# Apis mellifera LOC552678, Enolase

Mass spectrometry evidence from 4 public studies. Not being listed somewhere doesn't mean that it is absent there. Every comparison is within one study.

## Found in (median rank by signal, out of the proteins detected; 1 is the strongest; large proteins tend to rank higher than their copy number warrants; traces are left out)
- sperm: rank 6 of 1800 (2 studies, 2 to 11)
- whole body: rank 8 of 1700 (1 study)
- venom: rank 170 of 450 (1 study)